Metabolites in whole mouse bone marrow mesenchymal stem cells cultured under normoxia

Commercial mouse bone marrow mesenchymal stem cells were grown for seven days at atmospheric oxygen in alpha-MEM with fetal bovine serum. They were then washed, scraped and extracted whole with cold methanol, acetonitrile and water. Polar metabolites were measured by hydrophilic-interaction liquid chromatography with high-resolution mass spectrometry. Atmospheric oxygen is higher than the oxygen in the bone marrow niche these cells come from.

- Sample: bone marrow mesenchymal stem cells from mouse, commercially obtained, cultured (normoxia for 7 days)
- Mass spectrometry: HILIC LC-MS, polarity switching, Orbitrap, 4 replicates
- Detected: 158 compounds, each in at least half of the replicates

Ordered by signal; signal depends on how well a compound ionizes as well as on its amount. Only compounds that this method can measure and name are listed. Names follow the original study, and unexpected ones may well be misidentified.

- Proline
- Creatine
- Glycerophosphocholine
- Glutathione
- Arginine
- Lactic acid
- Glutamic acid
- Betaine
- Phenylalanine
- Histidine
- SM with a 16:0 acyl chain
- Pantothenic acid
- Creatinine
- Phosphocreatine
- Valine
- ATP
- CAR 2:0
- Pyroglutamic acid
- Phosphocholine
- Threonine
- Leucine
- PC 16:0_16:0
- Tyrosine
- 1-Methylnicotinamide
- UDP-N-acetylglucosamine
- Isoleucine
- Citric acid
- Gluconic acid
- Carnitine
- Glutamine
- Uric acid
- Malic acid
- Methylhistidine
- Adenosine
- Alanine
- Tryptophan
- Ornithine
- Lysine
- Aspartic acid
- NAD+
- Citrulline
- Taurine
- N3,N4-Dimethylarginine
- N6,N6,N6-Trimethyllysine
- ADP
- Glycerol 2-phosphate
- Asparagine
- N-Acetylhistidine
- S-Adenosylmethionine
- 4-Imidazolone-5-propionic acid
- Hexitol
- CAR 5:0;OH
- Cytidine
- UDP-glucose
- beta-Alanine
- Choline
- Thiamine
- CAR 3:0
- AMP
- 1-Methyladenosine
- UDP
- CMP-N-acetylneuraminic acid
- Sphinganine
- 4-Hydroxyphenyllactic acid
- N-Acetylserine
- Nicotinamide riboside
- gamma-Glutamylglycine
- Inosine
- gamma-Glutamylcysteine
- Methionine sulfoxide
- Hypoxanthine
- Pseudouridine
- Deoxycarnitine
- 4-Hydroxyproline
- Carnosine
- Phenylacetylglycine
- UDP-glucuronic acid
- N-Acetylneuraminic acid
- CAR 4:0
- Glycine
- Methionine
- 7-Methylguanine
- Homoarginine
- N6-Methyllysine
- Glutathione disulfide
- Uridine
- Glycerol 3-phosphate
- GDP
- N-Acetylaspartic acid
- N-Formylmethionine
- 2-Oxoglutaric acid
- CDP-choline
- Succinic acid
- Deoxycytidine
- CMP
- Fumaric acid
- Hexose phosphate
- 2-Phosphoglyceric acid or 3-Phosphoglyceric acid
- Cysteinylglycine
- Pentose phosphate
- NADP+
- FAD
- Aconitic acid
- NADH
- Guanosine
- S-Adenosylhomocysteine
- Xanthine
- NADPH
- gamma-Glutamylglutamine
- Allantoin
- Acetyl-CoA
- Targinine
- Erythritol
- gamma-Glutamylglutamic acid
- CAR 16:0
- Glucosamine 6-phosphate
- GDP-fucose
- Homocitrulline
- Kynurenine
- GMP
- UMP
- CAR 4:0;OH
- epsilon-(gamma-Glutamyl)lysine
- gamma-Glutamylalanine
- Pentitol
- Methionine sulfone
- Serine
- Ophthalmic acid
- Sedoheptulose 7-phosphate
- Hypotaurine
- N-Acetylglutamine
- Pyruvic acid
- CAR 18:0
- Disaccharide
- Thiamine pyrophosphate
- Phosphoenolpyruvic acid
- cAMP
- CDP-ethanolamine
- N-Acetylmethionine
- Urocanic acid
- Dihydroxyacetone phosphate
- Deoxyuridine
- Anserine
- Orotic acid
- NMN
- IMP
- Argininosuccinic acid
- ADP-ribose
- Guanine
- Guanidoacetic acid
- Indole-3-carboxaldehyde
- 5-Hydroxyindoleacetic acid
- Glyceraldehyde 3-phosphate
- Phosphoethanolamine
- CAR 3:0;DC
- S-(2-Succinyl)cysteine
- S-Lactoylglutathione
- dTMP

Proline, creatine and glycerophosphocholine lead the list, followed by glutathione, arginine and lactate. Peak areas depend on how well each compound ionizes, so ranks between different metabolites are only a rough guide to their relative amounts.